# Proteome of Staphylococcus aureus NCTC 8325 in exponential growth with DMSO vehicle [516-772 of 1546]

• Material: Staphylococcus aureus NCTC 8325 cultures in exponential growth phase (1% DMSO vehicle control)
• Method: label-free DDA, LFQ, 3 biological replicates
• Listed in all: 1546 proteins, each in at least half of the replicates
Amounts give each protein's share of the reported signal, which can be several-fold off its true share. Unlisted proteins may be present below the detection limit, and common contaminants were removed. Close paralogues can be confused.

• parC (DNA topoisomerase 4 subunit A): 0.024%
• SAOUHSC_00074 (Periplasmic binding protein, putative): 0.024%
• mtnN (5'-methylthioadenosine/S-adenosylhomocysteine nucleosidase): 0.024%
• mutL (DNA mismatch repair protein MutL): 0.023%
• SAOUHSC_02912 (3-dmu-9_3-mt domain-containing protein): 0.023%
• drp35 (Lactonase drp35): 0.023%
• SAOUHSC_01460 (THUMP domain-containing protein): 0.023%
• rpsZ (Small ribosomal subunit protein uS14B): 0.023%
• femB (Aminoacyltransferase FemB): 0.023%
• SAOUHSC_01214 (Ribosome biogenesis GTPase A): 0.023%
• SAOUHSC_01163 (Pseudouridine synthase): 0.023%
• SAOUHSC_01967 (ABC transporter, ATP-binding protein, putative): 0.023%
• carA (Carbamoyl-phosphate synthase small chain): 0.023%
• SAOUHSC_00369 (DNA-binding protein): 0.023%
• SAOUHSC_02820 (ABC transporter domain-containing protein): 0.023%
• SAOUHSC_01857 (FtsK domain-containing protein): 0.023%
• SAOUHSC_01077 (DUF177 domain-containing protein): 0.023%
• dagK (Diacylglycerol kinase): 0.023%
• SAOUHSC_00550 (Bacillithiol biosynthesis deacetylase BshB2): 0.023%
• SAOUHSC_00909 (Cof-type HAD-IIB family hydrolase): 0.023%
• SAOUHSC_01346 (Glycine betaine transporter, putative): 0.022%
• SAOUHSC_02009 (ABC transporter domain-containing protein): 0.022%
• SAOUHSC_02582 (Putative formate dehydrogenase SAOUHSC_02582): 0.022%
• SAOUHSC_00357 (HTH cro/C1-type domain-containing protein): 0.022%
• SAOUHSC_02652 (PKS_ER domain-containing protein): 0.022%
• parE (DNA topoisomerase 4 subunit B): 0.022%
• murC (UDP-N-acetylmuramate--L-alanine ligase): 0.022%
• SAOUHSC_01055 (Inositol monophosphatase family protein, putative): 0.022%
• purH (Bifunctional purine biosynthesis protein PurH): 0.022%
• purS (Phosphoribosylformylglycinamidine synthase subunit PurS): 0.022%
• SAOUHSC_01606 (Peptidase T, putative): 0.021%
• srtA (Sortase A): 0.021%
• SAOUHSC_02815 (MFS domain-containing protein): 0.021%
• SAOUHSC_01187 (Non-specific serine/threonine protein kinase): 0.021%
• SAOUHSC_00655 (DhaK domain-containing protein): 0.021%
• lipM (Octanoyltransferase LipM): 0.021%
• gpsA (Glycerol-3-phosphate dehydrogenase [NAD(P)+]): 0.021%
• pyrC (Dihydroorotase): 0.021%
• SAOUHSC_00710 (N-acetylglucosamine-6-phosphate deacetylase): 0.021%
• SAOUHSC_00729 (ABC transporter, ATP-binding protein): 0.021%
• whiA (Probable cell division protein WhiA): 0.021%
• gtaB (UTP--glucose-1-phosphate uridylyltransferase): 0.021%
• SAOUHSC_02648 (L-lactate permease): 0.021%
• tgt (Queuine tRNA-ribosyltransferase): 0.021%
• era (GTPase Era): 0.021%
• SAOUHSC_01180 (Lipoprotein): 0.021%
• SAOUHSC_02755 (Uncharacterized protein): 0.021%
• SAOUHSC_00756 (Glycerate kinase): 0.021%
• araB (Ribulokinase): 0.021%
• fni (Isopentenyl-diphosphate delta-isomerase): 0.02%
• SAOUHSC_01415 (VOC domain-containing protein): 0.02%
• murB (UDP-N-acetylenolpyruvoylglucosamine reductase): 0.02%
• pcrA (ATP-dependent DNA helicase PcrA): 0.02%
• SAOUHSC_02844 (Abhydrolase_3 domain-containing protein): 0.02%
• SAOUHSC_02235 (Repressor): 0.02%
• SAOUHSC_00834 (Thioredoxin, putative): 0.02%
• SAOUHSC_02265 (Accessory gene regulator protein A): 0.02%
• SAOUHSC_01034 (TrkA family potassium uptake protein): 0.02%
• SAOUHSC_00179 (Gfo/Idh/MocA family oxidoreductase): 0.02%
• SAOUHSC_02152 (ABC transporter, ATP-binding protein, putative): 0.02%
• SAOUHSC_01613 (2-oxoisovalerate dehydrogenase subunit alpha): 0.02%
• panB (3-methyl-2-oxobutanoate hydroxymethyltransferase): 0.02%
• coaE (Dephospho-CoA kinase): 0.02%
• SAOUHSC_01982 (Ribosomal large subunit pseudouridine synthase, RluD subfamily, putative): 0.02%
• accD (Acetyl-coenzyme A carboxylase carboxyl transferase subunit beta): 0.02%
• SAOUHSC_02390 (Lytic regulatory protein, putative): 0.019%
• SAOUHSC_01383 (Oligoendopeptidase F): 0.019%
• SAOUHSC_00755 (Bacillithiol system redox-active protein YtxJ): 0.019%
• lrgA (Antiholin-like protein LrgA): 0.019%
• SAOUHSC_02759 (DUF1307 domain-containing protein): 0.019%
• SAOUHSC_00658 (Phosphoenolpyruvate--glycerone phosphotransferase): 0.019%
• rpiA (Ribose-5-phosphate isomerase A): 0.019%
• addA (ATP-dependent helicase/nuclease subunit A): 0.019%
• SAOUHSC_01859 (UPF0354 protein SAOUHSC_01859): 0.019%
• lytS (Sensor histidine kinase/phosphatase LytS): 0.019%
• polA (DNA polymerase I): 0.019%
• SAOUHSC_02542 (Molybdopterin molybdenumtransferase): 0.019%
• SAOUHSC_02871 (Acetyltransferase): 0.019%
• SAOUHSC_01186 (PPM-type phosphatase domain-containing protein): 0.019%
• SAOUHSC_02583 (Transcriptional regulator, putative): 0.019%
• SAOUHSC_02447 (PKS_ER domain-containing protein): 0.019%
• SAOUHSC_00603 (Aldo_ket_red domain-containing protein): 0.019%
• SAOUHSC_00893 (FMN oxidoreductase, putative): 0.019%
• trmD (tRNA (guanine-N(1)-)-methyltransferase): 0.019%
• lexA (LexA repressor): 0.019%
• SAOUHSC_00879 (Probable cytosol aminopeptidase): 0.019%
• SAOUHSC_01239 (Zinc metalloprotease): 0.018%
• SAOUHSC_02909 (Dihydroorotate dehydrogenase (quinone)): 0.018%
• cpfC (Coproporphyrin III ferrochelatase): 0.018%
• SAOUHSC_02900 (Uncharacterized hydrolase SAOUHSC_02900): 0.018%
• thyA (Thymidylate synthase): 0.018%
• SAOUHSC_02819 (HTH marR-type domain-containing protein): 0.018%
• SAOUHSC_00875 (Pyr_redox_2 domain-containing protein): 0.018%
• SAOUHSC_02549 (Molybdenum ABC transporter, periplasmic molybdate-binding protein): 0.018%
• SAOUHSC_01958 (Serine hydrolase family protein): 0.018%
• queA (S-adenosylmethionine:tRNA ribosyltransferase-isomerase): 0.017%
• SAOUHSC_00890 (Kinase): 0.017%
• SAOUHSC_01611 (Dihydrolipoamide acetyltransferase component of pyruvate dehydrogenase complex): 0.017%
• vraR (Response regulator protein VraR): 0.017%
• tagH (Teichoic acids export ATP-binding protein TagH): 0.017%
• SAOUHSC_00669 (DUF47 domain-containing protein): 0.017%
• SAOUHSC_01091 (SpoU_sub_bind domain-containing protein): 0.017%
• nadK (NAD kinase): 0.017%
• SAOUHSC_00417 (Hydrolase_4 domain-containing protein): 0.017%
• SAOUHSC_01664 (Putative pyruvate, phosphate dikinase regulatory protein): 0.017%
• SAOUHSC_00792 (Epimerase family protein SAOUHSC_00792): 0.017%
• SAOUHSC_01027 (DUF697 domain-containing protein): 0.017%
• SAOUHSC_00003 (Uncharacterized protein): 0.017%
• SAOUHSC_01349 (Uncharacterized protein SAOUHSC_01349): 0.017%
• SAOUHSC_00874 (Disulfide oxidoreductase): 0.017%
• SAOUHSC_02185 (Phi PVL orf 13-like protein): 0.017%
• SAOUHSC_01821 (N6_Mtase domain-containing protein): 0.016%
• rot (HTH-type transcriptional regulator rot): 0.016%
• radA (DNA repair protein RadA): 0.016%
• SAOUHSC_01679 (Threonylcarbamoyladenosine tRNA methylthiotransferase MtaB): 0.016%
• isdH (Iron-regulated surface determinant protein H): 0.016%
• SAOUHSC_01680 (Ribosomal RNA small subunit methyltransferase E): 0.016%
• SAOUHSC_01365 (Uncharacterized protein): 0.016%
• SAOUHSC_01732 (Iron-sulfur cluster regulator IscR): 0.016%
• uvrA (UvrABC system protein A): 0.016%
• nadE (NH(3)-dependent NAD(+) synthetase): 0.016%
• SAOUHSC_02840 (L-serine deaminase): 0.016%
• SAOUHSC_00480 (Nucleotide pyrophosphohydrolase): 0.016%
• map (Methionine aminopeptidase): 0.016%
• purM (Phosphoribosylformylglycinamidine cyclo-ligase): 0.016%
• msrA2 (Peptide methionine sulfoxide reductase MsrA 2): 0.016%
• SAOUHSC_02297 (S1 RNA binding domain protein): 0.016%
• SAOUHSC_01869 (YtxH domain-containing protein): 0.015%
• udk (Uridine kinase): 0.015%
• SAOUHSC_01256 (Insulinase family protein): 0.015%
• pyrR (Bifunctional protein PyrR): 0.015%
• cntA (Metal-staphylopine-binding protein CntA): 0.015%
• mutS2 (Endonuclease MutS2): 0.015%
• SAOUHSC_02980 (Isochorismatase domain-containing protein): 0.015%
• SAOUHSC_02680 (Nitrate reductase, beta subunit): 0.015%
• lacD (Tagatose 1,6-diphosphate aldolase): 0.015%
• SAOUHSC_02687 (Formate/nitrite transporter, putative): 0.015%
• SAOUHSC_02383 (EVE domain-containing protein): 0.015%
• SAOUHSC_01039 (Lipoprotein): 0.015%
• SAOUHSC_01153 (Pyridoxal phosphate homeostasis protein): 0.015%
• SAOUHSC_00015 (Cyclic-di-AMP phosphodiesterase): 0.015%
• panC (Pantothenate synthetase): 0.015%
• SAOUHSC_00491 (2-amino-4-hydroxy-6-hydroxymethyldihydropteridine diphosphokinase): 0.015%
• SAOUHSC_02681 (Nitrate reductase (quinone)): 0.015%
• SAOUHSC_01974 (AAA_27 domain-containing protein): 0.015%
• topA (DNA topoisomerase 1): 0.015%
• SAOUHSC_02809 (Gluconate operon transcriptional repressor, putative): 0.015%
• SAOUHSC_01477 (Zinc metallopeptidase): 0.015%
• traP (Signal transduction protein TRAP): 0.015%
• SAOUHSC_00787 (Nucleotide-binding protein SAOUHSC_00787): 0.015%
• SAOUHSC_03045 (Cold shock protein CspA): 0.015%
• pdxT (Pyridoxal 5'-phosphate synthase subunit PdxT): 0.015%
• proC (Pyrroline-5-carboxylate reductase): 0.015%
• SAOUHSC_01266 (2-oxoacid:acceptor oxidoreductase subunit alpha): 0.015%
• sdrC (Serine-aspartate repeat-containing protein C): 0.015%
• SAOUHSC_00362 (NDxxF motif lipoprotein): 0.015%
• SAOUHSC_01249 (Riboflavin biosynthesis protein): 0.015%
• SAOUHSC_00605 (N-acetyltransferase domain-containing protein): 0.014%
• SAOUHSC_00708 (Mannitol-specific phosphotransferase enzyme IIA component): 0.014%
• SAOUHSC_00833 (Nitroreductase domain-containing protein): 0.014%
• SAOUHSC_00311 (PTS EIIB type-2 domain-containing protein): 0.014%
• SAOUHSC_02779 (DUF1413 domain-containing protein): 0.014%
• SAOUHSC_01717 (U32 family peptidase): 0.014%
• SAOUHSC_02409 (Arginase): 0.014%
• SAOUHSC_01980 (DNA-binding response regulator, putative): 0.014%
• pth (Peptidyl-tRNA hydrolase): 0.014%
• SAOUHSC_00405 (Uncharacterized lipoprotein SAOUHSC_00405): 0.014%
• SAOUHSC_01832 (Aminotran_5 domain-containing protein): 0.014%
• SAOUHSC_00539 (dNK domain-containing protein): 0.014%
• SAOUHSC_01837 (1-acyl-sn-glycerol-3-phosphate acyltransferases domain protein): 0.014%
• SAOUHSC_00866 (D-isomer specific 2-hydroxyacid dehydrogenase, NAD binding domain protein): 0.014%
• SAOUHSC_00554 (SIS domain protein): 0.014%
• SAOUHSC_01618 (Geranyltranstransferase, putative): 0.014%
• mraZ (Transcriptional regulator MraZ): 0.014%
• SAOUHSC_01698 (CRM domain-containing protein): 0.014%
• SAOUHSC_02579 (FAD_binding_3 domain-containing protein): 0.014%
• coaBC (Coenzyme A biosynthesis bifunctional protein CoaBC): 0.014%
• mnmA (tRNA-specific 2-thiouridylase MnmA): 0.014%
• SAOUHSC_02744 (Amino acid ABC transporter, ATP-binding protein, putative): 0.014%
• SAOUHSC_01645 (Thiamine_BP domain-containing protein): 0.014%
• rlmN (Probable dual-specificity RNA methyltransferase RlmN): 0.014%
• Q2FX21 (Conserved hypothetical phage protein): 0.014%
• SAOUHSC_00690 (Uncharacterized protein): 0.014%
• SAOUHSC_00312 (Mannitol-specific phosphotransferase enzyme IIA component): 0.014%
• SAOUHSC_00510 (Serine acetyltransferase): 0.013%
• SAOUHSC_01735 (ThiF domain-containing protein): 0.013%
• SAOUHSC_01744 (Single-stranded-DNA-specific exonuclease RecJ): 0.013%
• mfd (Transcription-repair-coupling factor): 0.013%
• SAOUHSC_02600 (Activator of Hsp90 ATPase homologue 1/2-like C-terminal domain-containing protein): 0.013%
• SAOUHSC_01716 (Peptidase_U32_C domain-containing protein): 0.013%
• SAOUHSC_01454 (53EXOc domain-containing protein): 0.013%
• SAOUHSC_02979 (N-acetylmuramoyl-L-alanine amidase domain-containing protein SAOUHSC_02979): 0.013%
• SAOUHSC_01584 (Uncharacterized protein): 0.013%
• SAOUHSC_02589 (MurR/RpiR family transcriptional regulator): 0.013%
• SAOUHSC_00604 (FMN-dependent NADPH-azoreductase): 0.013%
• SAOUHSC_02945 (Precorrin-2 dehydrogenase): 0.013%
• SAOUHSC_01268 (Thiamine_BP domain-containing protein): 0.013%
• SAOUHSC_00356 (PepSY domain-containing protein): 0.013%
• SAOUHSC_00838 (DUF1963 domain-containing protein): 0.013%
• pyrF (Orotidine 5'-phosphate decarboxylase): 0.013%
• SAOUHSC_00309 (3Beta_HSD domain-containing protein): 0.013%
• rqcH (Rqc2 homolog RqcH): 0.013%
• SAOUHSC_01614 (Dihydrolipoyl dehydrogenase): 0.013%
• SAOUHSC_01237 (Isoprenyl transferase): 0.013%
• SAOUHSC_00018 (Replicative DNA helicase): 0.013%
• SAOUHSC_00465 (Veg protein): 0.013%
• SAOUHSC_01840 (Peptidoglycan glycosyltransferase): 0.013%
• SAOUHSC_01254 (HTH gntR-type domain-containing protein): 0.013%
• SAOUHSC_02086 (PV83 orf 4-like protein-related protein): 0.013%
• miaB (tRNA-2-methylthio-N(6)-dimethylallyladenosine synthase): 0.013%
• ligA (DNA ligase): 0.013%
• panD (Aspartate 1-decarboxylase): 0.013%
• mutS (DNA mismatch repair protein MutS): 0.013%
• SAOUHSC_01661 (tRNA (Adenine-N(1))-methyltransferase): 0.012%
• nrdR (Transcriptional repressor NrdR): 0.012%
• SAOUHSC_01975 (Metallophos domain-containing protein): 0.012%
• SAOUHSC_00406 (Cytosolic protein): 0.012%
• SAOUHSC_02245 (Class I SAM-dependent methyltransferase): 0.012%
• recR (Recombination protein RecR): 0.012%
• SAOUHSC_00442 (DNA polymerase III subunit gamma/tau): 0.012%
• mnmE (tRNA modification GTPase MnmE): 0.012%
• rimM (Ribosome maturation factor RimM): 0.012%
• SAOUHSC_01615 (DNA repair protein RecN): 0.012%
• SAOUHSC_01267 (2-oxoacid:ferredoxin oxidoreductase subunit beta): 0.012%
• SAOUHSC_01488 (Heptaprenyl pyrophosphate synthase subunit A): 0.012%
• SAOUHSC_00548 (Glycos_transf_1 domain-containing protein): 0.012%
• SAOUHSC_02352 (UDP-N-acetylglucosamine 2-epimerase): 0.012%
• hutH (Histidine ammonia-lyase): 0.012%
• nikA (Nickel-binding protein NikA): 0.012%
• SAOUHSC_01050 (DUF4064 domain-containing protein): 0.012%
• SAOUHSC_01071 (Glycerophosphoryl diester phosphodiesterase, putative): 0.012%
• SAOUHSC_01074 (Uncharacterized protein): 0.012%
• SAOUHSC_00855 (Probable nitronate monooxygenase): 0.012%
• dtd (D-aminoacyl-tRNA deacylase): 0.012%
• SAOUHSC_02090 (Conserved hypothetical phage protein): 0.012%
• SAOUHSC_02895 (NmrA domain-containing protein): 0.012%
• SAOUHSC_02121 (CamS family sex pheromone protein): 0.012%
• msrR (Regulatory protein MsrR): 0.012%
• SAOUHSC_01575 (Helix-turn-helix domain protein): 0.012%
• guaC (GMP reductase): 0.012%
• SAOUHSC_01766 (Folylpolyglutamate synthase/dihydrofolate synthase, putative): 0.012%
• argH (Argininosuccinate lyase): 0.012%
• SAOUHSC_02628 (Uncharacterized protein): 0.012%
• SAOUHSC_00249 (ABC transporter domain-containing protein): 0.012%
• SAOUHSC_01184 (16S rRNA (cytosine(967)-C(5))-methyltransferase): 0.012%
• SAOUHSC_00727 (AHS2 domain-containing protein): 0.012%
• SAOUHSC_02808 (Gluconate kinase): 0.012%
• SAOUHSC_02829 (Putative NAD(P)H nitroreductase SAOUHSC_02829): 0.011%
• cinA (Putative competence-damage inducible protein): 0.011%
• SAOUHSC_02670 (SHSP domain-containing protein): 0.011%
• SAOUHSC_00523 (MTS domain-containing protein): 0.011%
• moaC (Cyclic pyranopterin monophosphate synthase): 0.011%
• scpA (Segregation and condensation protein A): 0.011%
• SAOUHSC_00638 (HTH dtxR-type domain-containing protein): 0.011%
• SAOUHSC_03034 (Arylamine N-acetyltransferase): 0.011%
• SAOUHSC_00794 (Glycolytic operon regulator): 0.011%
• SAOUHSC_00679 (HTH lysR-type domain-containing protein): 0.011%